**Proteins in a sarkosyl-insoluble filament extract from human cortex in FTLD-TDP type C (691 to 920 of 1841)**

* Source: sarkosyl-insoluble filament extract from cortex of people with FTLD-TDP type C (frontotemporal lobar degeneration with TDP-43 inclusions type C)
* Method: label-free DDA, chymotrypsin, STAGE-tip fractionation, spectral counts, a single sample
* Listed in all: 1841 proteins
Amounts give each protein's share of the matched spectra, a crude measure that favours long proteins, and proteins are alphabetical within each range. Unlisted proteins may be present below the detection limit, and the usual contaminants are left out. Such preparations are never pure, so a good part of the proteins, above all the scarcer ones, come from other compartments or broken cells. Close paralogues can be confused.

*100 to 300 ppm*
* AAK1 (AP2-associated protein kinase 1)	annotated in: cell membrane and membrane
* AARS1 (Alanine--tRNA ligase, cytoplasmic)	annotated in: cytoplasm and nucleus
* AARS2 (Alanine--tRNA ligase, mitochondrial)	annotated in: mitochondrion
* ACADVL (Very long-chain specific acyl-CoA dehydrogenase, mitochondrial)	annotated in: mitochondrion
* ACSL3 (Fatty acid CoA ligase Acsl3)	annotated in: mitochondrion and peroxisome
* ACYP2 (Acylphosphatase-2)
* ADARB2 (Double-stranded RNA-specific editase B2)	annotated in: nucleus
* ADD3 (Gamma-adducin)	annotated in: cytoplasm and cytoskeleton
* AGTPBP1 (Cytosolic carboxypeptidase 1)	annotated in: cytoplasm and cytosol
* AHCYL1 (S-adenosylhomocysteine hydrolase-like protein 1)	annotated in: endoplasmic reticulum and cytoplasm
* AK1 (Adenylate kinase isoenzyme 1)	annotated in: cytoplasm
* ALDH9A1 (4-trimethylaminobutyraldehyde dehydrogenase)	annotated in: cytoplasm and cytosol
* ANLN (Anillin)	annotated in: nucleus and cytoplasm
* ARCN1 (Coatomer subunit delta)	annotated in: cytoplasm and Golgi
* ARHGAP26 (Rho GTPase-activating protein 26)	annotated in: endosome membrane and cytoplasm
* ARHGEF2 (Rho guanine nucleotide exchange factor 2)	annotated in: cytoplasm and cytoskeleton
* ARL2 (ADP-ribosylation factor-like protein 2)	annotated in: mitochondrion and cytoplasm
* ARL8B (ADP-ribosylation factor-like protein 8B)	annotated in: late endosome membrane and lysosome
* ASS1 (Argininosuccinate synthase)	annotated in: cytoplasm and cytosol
* ATAT1 (Alpha-tubulin N-acetyltransferase 1)	annotated in: cytoplasm and membrane
* ATP2B2 (Plasma membrane calcium-transporting ATPase 2)	annotated in: cell membrane and synapse
* ATP5MC1 (ATP synthase F(0) complex subunit C1, mitochondrial)	annotated in: mitochondrion
* ATP6V1C1 (V-type proton ATPase subunit C 1)	annotated in: cytoplasmic vesicle and secretory vesicle
* ATP6V1H (V-type proton ATPase subunit H)	annotated in: cytoplasmic vesicle and clathrin-coated vesicle membrane
* BCAN (Brevican core protein)	annotated in: secreted and extracellular space
* BCKDHA (2-oxoisovalerate dehydrogenase subunit alpha, mitochondrial)	annotated in: mitochondrion
* BCLAF1 (Bcl-2-associated transcription factor 1)	annotated in: cytoplasm and nucleus
* BCR (Breakpoint cluster region protein)	annotated in: postsynaptic density and cell projection
* BPHL (Serine hydrolase BPHL)	annotated in: mitochondrion
* CAMK1D (Calcium/calmodulin-dependent protein kinase type 1D)	annotated in: cytoplasm and nucleus
* CAP2 (Adenylyl cyclase-associated protein 2)	annotated in: cell membrane
* CAPZA2 (F-actin-capping protein subunit alpha-2)
* CAV1 (Caveolin-1)	annotated in: Golgi and cell membrane
* CAVIN2 (Caveolae-associated protein 2)	annotated in: cytoplasm and cytosol
* CHERP (Calcium homeostasis endoplasmic reticulum protein)	annotated in: cytoplasm and perinuclear region
* CHID1 (Chitinase domain-containing protein 1)	annotated in: secreted and lysosome
* CHMP5 (Charged multivesicular body protein 5)	annotated in: cytoplasm and cytosol
* CLASP2 (CLIP-associating protein 2)	annotated in: cytoplasm and cytoskeleton
* COPB1 (Coatomer subunit beta)	annotated in: cytoplasm and Golgi
* COPE (Coatomer subunit epsilon)	annotated in: cytoplasm and Golgi
* COQ8A (Atypical kinase COQ8A, mitochondrial)	annotated in: mitochondrion
* CORO1B (Coronin-1B)	annotated in: cytoplasm and cytoskeleton
* CORO2B (Coronin-2B)	annotated in: cytoplasm and cytoskeleton
* COX6C (Cytochrome c oxidase subunit 6C)	annotated in: mitochondrion
* COX7B (Cytochrome c oxidase subunit 7B, mitochondrial)	annotated in: mitochondrion
* CSE1L (Exportin-2)	annotated in: cytoplasm and nucleus
* CTNND1 (Catenin delta-1)	annotated in: cell junction and adherens junction
* CTTN (Src substrate cortactin)	annotated in: cytoplasm and cytoskeleton
* DARS1 (Aspartate--tRNA ligase, cytoplasmic)	annotated in: cytoplasm and cytosol
* DAZAP1 (DAZ-associated protein 1)	annotated in: cytoplasm and nucleus
* DAZAP2 (DAZ-associated protein 2)	annotated in: cytoplasm and nucleus
* DCLK1 (Serine/threonine-protein kinase DCLK1)
* DCTN4 (Dynactin subunit 4)	annotated in: cytoplasm and cytoskeleton
* DDX23 (Probable ATP-dependent RNA helicase DDX23)	annotated in: nucleus and chromosome
* DDX42 (ATP-dependent RNA helicase DDX42)	annotated in: cytoplasm and nucleus
* DECR1 (2,4-dienoyl-CoA reductase [(3E)-enoyl-CoA-producing], mitochondrial)	annotated in: mitochondrion
* DGKB (Diacylglycerol kinase beta)	annotated in: postsynaptic cell membrane and cell membrane
* DGKQ (Diacylglycerol kinase theta)	annotated in: cytoplasm and cytosol
* DGKZ (Diacylglycerol kinase zeta)	annotated in: nucleus and cytoplasm
* DHRS7 (Dehydrogenase/reductase SDR family member 7)	annotated in: endoplasmic reticulum
* DIP2C (Disco-interacting protein 2 homolog C)
* DIRAS2 (GTP-binding protein Di-Ras2)	annotated in: cell membrane
* DNAJA3 (DnaJ homolog subfamily A member 3, mitochondrial)	annotated in: mitochondrion and cytoplasm
* DOCK9 (Dedicator of cytokinesis protein 9)	annotated in: endomembrane system
* DPYSL4 (Dihydropyrimidinase-related protein 4)	annotated in: cytoplasm
* DYNC1I1 (Cytoplasmic dynein 1 intermediate chain 1)	annotated in: cytoplasm and chromosome
* ECI2 (Enoyl-CoA delta isomerase 2)	annotated in: mitochondrion and peroxisome
* EHD1 (EH domain-containing protein 1)	annotated in: recycling endosome membrane and early endosome membrane
* EHD2 (EH domain-containing protein 2)	annotated in: cell membrane and membrane
* EIF3I (Eukaryotic translation initiation factor 3 subunit I)	annotated in: cytoplasm
* ELMOD1 (ELMO domain-containing protein 1)
* ESD (S-formylglutathione hydrolase)	annotated in: cytoplasm and cytoplasmic vesicle
* EXOC4 (Exocyst complex component 4)	annotated in: midbody and midbody ring
* FBXO2 (F-box only protein 2)	annotated in: cytoplasm and microsome membrane
* FN3K (Fructosamine-3-kinase)
* FSD1 (Fibronectin type III and SPRY domain-containing protein 1)	annotated in: cytoplasm and cytoskeleton
* FUBP1 (Far upstream element-binding protein 1)	annotated in: nucleus
* FYTTD1 (UAP56-interacting factor)	annotated in: nucleus and nucleoplasm
* GANAB (Neutral alpha-glucosidase AB)	annotated in: endoplasmic reticulum and Golgi
* GFM1 (Elongation factor G, mitochondrial)	annotated in: mitochondrion
* GIT1 (ARF GTPase-activating protein GIT1)	annotated in: cytoplasm and synapse
* GNA13 (Guanine nucleotide-binding protein subunit alpha-13)	annotated in: cell membrane and melanosome
* GNAQ (Guanine nucleotide-binding protein G(q) subunit alpha)	annotated in: cell membrane and Golgi
* GNB5 (Guanine nucleotide-binding protein subunit beta-5)	annotated in: membrane
* GNL1 (Guanine nucleotide-binding protein-like 1)
* GPD1L (Glycerol-3-phosphate dehydrogenase 1-like protein)	annotated in: cytoplasm
* GSK3A (Glycogen synthase kinase-3 alpha)
* GUF1 (Translation factor GUF1, mitochondrial)	annotated in: mitochondrion
* GUK1 (Guanylate kinase)	annotated in: photoreceptor inner segment and cytoplasm
* GYG1 (Glycogenin-1)	annotated in: cytoplasm and nucleus
* H2AC6 (Histone H2A type 1-C)	annotated in: nucleus and chromosome
* HACD3 (Very-long-chain (3R)-3-hydroxyacyl-CoA dehydratase 3)	annotated in: endoplasmic reticulum
* HDAC2 (Histone deacetylase 2)	annotated in: nucleus and cytoplasm
* HIGD1A (HIG1 domain family member 1A, mitochondrial)	annotated in: mitochondrion
* HSDL1 (Inactive hydroxysteroid dehydrogenase-like protein 1)	annotated in: mitochondrion
* HSPA1A (Heat shock 70 kDa protein 1A)	annotated in: cytoplasm and nucleus
* HSPB1 (Heat shock protein beta-1)	annotated in: cytoplasm and nucleus
* HTRA1 (Serine protease HTRA1)	annotated in: cell membrane and secreted
* IBA57 (Iron-sulfur cluster assembly factor IBA57, mitochondrial)	annotated in: mitochondrion
* IFI16 (Gamma-interferon-inducible protein 16)	annotated in: nucleus and cytoplasm
* IGKC (Immunoglobulin kappa constant)	annotated in: secreted and cell membrane
* IQGAP1 (Ras GTPase-activating-like protein IQGAP1)	annotated in: cell membrane and nucleus
* ITSN1 (Intersectin-1)	annotated in: endomembrane system and synapse
* KCNAB2 (Voltage-gated potassium channel subunit beta-2)	annotated in: cytoplasm and membrane
* KHSRP (Far upstream element-binding protein 2)	annotated in: nucleus and cytoplasm
* KIF1A (Kinesin-like protein KIF1A)	annotated in: cytoplasm and cytoskeleton
* LDHD (Probable D-lactate dehydrogenase, mitochondrial)	annotated in: mitochondrion
* LIPE (Hormone-sensitive lipase)	annotated in: cell membrane and membrane
* LTA4H (Leukotriene A-4 hydrolase)	annotated in: cytoplasm
* MACROH2A2 (Core histone macro-H2A.2)	annotated in: nucleus and chromosome
* MAPK10 (Mitogen-activated protein kinase 10)	annotated in: cytoplasm and membrane
* MAPRE3 (Microtubule-associated protein RP/EB family member 3)	annotated in: cytoplasm and cytoskeleton
* MBNL2 (Muscleblind-like protein 2)	annotated in: nucleus and cytoplasm
* MBOAT7 (Membrane-bound acylglycerophosphatidylinositol O-acyltransferase MBOAT7)	annotated in: endoplasmic reticulum
* MDH2 (Malate dehydrogenase, mitochondrial)	annotated in: mitochondrion
* MPP2 (MAGUK p55 subfamily member 2)	annotated in: cytoplasm and cytoskeleton
* MRPS15 (Small ribosomal subunit protein uS15m)	annotated in: mitochondrion
* MRPS17 (Small ribosomal subunit protein uS17m)	annotated in: mitochondrion
* MT-CO2 (Cytochrome c oxidase subunit 2)	annotated in: mitochondrion
* MTIF2 (Translation initiation factor IF-2, mitochondrial)	annotated in: mitochondrion
* MYO18A (Unconventional myosin-XVIIIa)	annotated in: Golgi and cytoplasm
* NCAM2 (Neural cell adhesion molecule 2)	annotated in: cell membrane
* NDUFS2 (NADH dehydrogenase [ubiquinone] iron-sulfur protein 2, mitochondrial)	annotated in: mitochondrion
* NFASC (Neurofascin)	annotated in: cell membrane and cell junction
* NGEF (Ephexin-1)	annotated in: cytoplasm and membrane
* NIPSNAP2 (Protein NipSnap homolog 2)	annotated in: mitochondrion
* NOVA2 (RNA-binding protein Nova-2)	annotated in: nucleus
* NPEPPS (Puromycin-sensitive aminopeptidase)	annotated in: cytoplasm and cytosol
* NPM1 (Nucleophosmin)	annotated in: nucleus and nucleolus
* P0DOX5 (Immunoglobulin gamma-1 heavy chain)	annotated in: secreted and cell membrane
* PAM16 (Mitochondrial import inner membrane translocase subunit TIM16)	annotated in: mitochondrion
* PDE1B (Dual specificity calcium/calmodulin-dependent 3',5'-cyclic nucleotide phosphodiesterase 1B)	annotated in: cytoplasm and cytosol
* PDE2A (cGMP-dependent 3',5'-cyclic phosphodiesterase)	annotated in: cell membrane and mitochondrion
* PDK3 ([Pyruvate dehydrogenase (acetyl-transferring)] kinase isozyme 3, mitochondrial)	annotated in: mitochondrion
* PDXP (Chronophin)	annotated in: cytoplasm and cytosol
* PGM2L1 (Glucose 1,6-bisphosphate synthase)	annotated in: cytoplasm and cytosol
* PI4KA (Phosphatidylinositol 4-kinase alpha)	annotated in: cytoplasm and cell membrane
* PIP4K2B (Phosphatidylinositol 5-phosphate 4-kinase type-2 beta)	annotated in: endoplasmic reticulum and cell membrane
* PITRM1 (Presequence protease, mitochondrial)	annotated in: mitochondrion
* PLAA (Phospholipase A-2-activating protein)	annotated in: nucleus and cytoplasm
* PLIN4 (Perilipin-4)	annotated in: cell membrane and cytoplasm
* PNPLA8 (Calcium-independent phospholipase A2-gamma)	annotated in: endoplasmic reticulum and mitochondrion
* PNPT1 (Polyribonucleotide nucleotidyltransferase 1, mitochondrial)	annotated in: cytoplasm and mitochondrion
* PPFIA3 (Liprin-alpha-3)	annotated in: cytoplasm and cytoplasmic vesicle
* PPP2R1A (Serine/threonine-protein phosphatase 2A 65 kDa regulatory subunit A alpha isoform)	annotated in: cytoplasm and nucleus
* PRDX2 (Peroxiredoxin-2)	annotated in: cytoplasm
* PREP (Prolyl endopeptidase)	annotated in: cytoplasm
* PRKAR2B (cAMP-dependent protein kinase type II-beta regulatory subunit)	annotated in: cytoplasm and cell membrane
* PRKCE (Protein kinase C epsilon type)	annotated in: cytoplasm and cytoskeleton
* PRP4K (Serine/threonine-protein kinase PRP4 homolog)	annotated in: nucleus and chromosome
* PRPF19 (Pre-mRNA-processing factor 19)	annotated in: nucleus and nucleoplasm
* PRXL2A (Peroxiredoxin-like 2A)	annotated in: cytoplasm and secreted
* PSMD10 (26S proteasome non-ATPase regulatory subunit 10)	annotated in: cytoplasm and nucleus
* PTPA (Serine/threonine-protein phosphatase 2A activator)	annotated in: cytoplasm and nucleus
* PUF60 (Poly(U)-binding-splicing factor PUF60)	annotated in: nucleus
* PYGM (Glycogen phosphorylase, muscle form)
* RAB2A (Ras-related protein Rab-2A)	annotated in: endoplasmic reticulum and melanosome
* RAB3C (Ras-related protein Rab-3C)	annotated in: cell membrane
* RAB3GAP2 (Rab3 GTPase-activating protein non-catalytic subunit)	annotated in: cytoplasm and endoplasmic reticulum
* RABEP1 (Rab GTPase-binding effector protein 1)	annotated in: cytoplasm and early endosome
* RBFOX2 (RNA binding protein fox-1 homolog 2)	annotated in: nucleus and cytoplasm
* RBFOX3 (RNA binding protein fox-1 homolog 3)	annotated in: nucleus and cytoplasm
* RBM15 (RNA-binding protein 15)	annotated in: nucleus and nucleoplasm
* RBM22 (Pre-mRNA-splicing factor RBM22)	annotated in: nucleus and cytoplasm
* RBM39 (RNA-binding protein 39)	annotated in: nucleus
* RHEB (GTP-binding protein Rheb)	annotated in: endomembrane system and lysosome
* RHOB (Rho-related GTP-binding protein RhoB)	annotated in: late endosome membrane and cell membrane
* RIMS1 (Regulating synaptic membrane exocytosis protein 1)	annotated in: cell membrane and synapse
* RNH1 (Ribonuclease inhibitor)	annotated in: cytoplasm and nucleus
* RPL18A (Large ribosomal subunit protein eL20)	annotated in: cytoplasm
* RPL22 (Large ribosomal subunit protein eL22)	annotated in: cytoplasm
* RPL23A (Large ribosomal subunit protein uL23)	annotated in: cytoplasm and nucleus
* RPL24 (Large ribosomal subunit protein eL24)	annotated in: cytoplasm
* RPL28 (Large ribosomal subunit protein eL28)	annotated in: cytoplasm
* RPL30 (Large ribosomal subunit protein eL30)	annotated in: cytoplasm
* RPL34 (Large ribosomal subunit protein eL34)	annotated in: cytoplasm and cytosol
* RPL38 (Large ribosomal subunit protein eL38)	annotated in: cytoplasm
* RPS16 (Small ribosomal subunit protein uS9)	annotated in: cytoplasm and nucleus
* RPS3A (Small ribosomal subunit protein eS1)	annotated in: cytoplasm and nucleus
* RPS6KA2 (Ribosomal protein S6 kinase alpha-2)	annotated in: nucleus and cytoplasm
* RPS6KA3 (Ribosomal protein S6 kinase alpha-3)	annotated in: nucleus and cytoplasm
* RPS6KA5 (Ribosomal protein S6 kinase alpha-5)	annotated in: nucleus and cytoplasm
* RPS8 (Small ribosomal subunit protein eS8)	annotated in: cytoplasm and membrane
* SAR1A (Small COPII coat GTPase SAR1A)	annotated in: endoplasmic reticulum and Golgi
* SBF1 (Myotubularin-related protein 5)	annotated in: cytoplasm and perinuclear region
* SCAI (Protein SCAI)	annotated in: membrane and nucleus
* SCCPDH (Saccharopine dehydrogenase-like oxidoreductase)
* SCD5 (Stearoyl-CoA desaturase 5)	annotated in: endoplasmic reticulum
* SELENBP1 (Methanethiol oxidase)	annotated in: nucleus and cytoplasm
* SFXN3 (Sideroflexin-3)	annotated in: mitochondrion
* SKIC2 (Superkiller complex protein 2)	annotated in: nucleus and cytoplasm
* SLC25A46 (Mitochondrial outer membrane protein SLC25A46)	annotated in: mitochondrion
* SLC2A1 (Solute carrier family 2, facilitated glucose transporter member 1)	annotated in: cell membrane and melanosome
* SLC2A3 (Solute carrier family 2, facilitated glucose transporter member 3)	annotated in: cell membrane and perikaryon
* SLC30A9 (Proton-coupled zinc antiporter SLC30A9, mitochondrial)	annotated in: mitochondrion and nucleus
* SMU1 (WD40 repeat-containing protein SMU1)	annotated in: cytoplasm and nucleus
* SND1 (Staphylococcal nuclease domain-containing protein 1)	annotated in: cytoplasm and nucleus
* SNTA1 (Alpha-1-syntrophin)	annotated in: cell membrane and sarcolemma
* SNX17 (Sorting nexin-17)	annotated in: cytoplasm and early endosome
* SNX3 (Sorting nexin-3)	annotated in: early endosome and cytoplasmic vesicle
* SRSF3 (Serine/arginine-rich splicing factor 3)	annotated in: nucleus and cytoplasm
* SSR3 (Translocon-associated protein subunit gamma)	annotated in: endoplasmic reticulum
* STK39 (STE20/SPS1-related proline-alanine-rich protein kinase)	annotated in: cytoplasm and nucleus
* STRAP (Serine-threonine kinase receptor-associated protein)	annotated in: cytoplasm and nucleus
* STX1B (Syntaxin-1B)	annotated in: membrane and nucleus
* SYN3 (Synapsin-3)	annotated in: cytoplasmic vesicle and secretory vesicle
* SYNCRIP (Heterogeneous nuclear ribonucleoprotein Q)	annotated in: cytoplasm and microsome
* SYNGR3 (Synaptogyrin-3)	annotated in: cytoplasmic vesicle and secretory vesicle
* TBK1 (Serine/threonine-protein kinase TBK1)	annotated in: cytoplasm
* TMEM106B (Transmembrane protein 106B)	annotated in: late endosome membrane and lysosome
* TMEM11 (Transmembrane protein 11, mitochondrial)	annotated in: mitochondrion
* TMEM245 (Transmembrane protein 245)	annotated in: membrane
* TMEM263 (Transmembrane protein 263)	annotated in: membrane
* TMEM33 (Transmembrane protein 33)	annotated in: endoplasmic reticulum and melanosome
* TMEM41B (Transmembrane protein 41B)	annotated in: endoplasmic reticulum and endomembrane system
* TRAF3 (TNF receptor-associated factor 3)	annotated in: cytoplasm and endosome
* TRMU (Mitochondrial tRNA-specific 2-thiouridylase 1)	annotated in: mitochondrion
* U2AF2 (Splicing factor U2AF 65 kDa subunit)	annotated in: nucleus
* UBE3C (Ubiquitin-protein ligase E3C)
* UBR4 (E3 ubiquitin-protein ligase UBR4)	annotated in: cytoplasm and cytoskeleton
* UQCRQ (Cytochrome b-c1 complex subunit 8)	annotated in: mitochondrion
* VPS13A (Intermembrane lipid transfer protein VPS13A)	annotated in: mitochondrion and endoplasmic reticulum
* VPS13C (Intermembrane lipid transfer protein VPS13C)	annotated in: mitochondrion and lipid droplet
* VPS16 (Vacuolar protein sorting-associated protein 16 homolog)	annotated in: late endosome membrane and lysosome
* VPS35 (Vacuolar protein sorting-associated protein 35)	annotated in: cytoplasm and membrane
* WDFY1 (WD repeat and FYVE domain-containing protein 1)	annotated in: early endosome
* WDFY3 (WD repeat and FYVE domain-containing protein 3)	annotated in: nucleus and cytoplasm
* WDR13 (WD repeat-containing protein 13)	annotated in: nucleus
* YWHAB (14-3-3 protein beta/alpha)	annotated in: cytoplasm and melanosome
* YWHAE (14-3-3 protein epsilon)	annotated in: nucleus and cytoplasm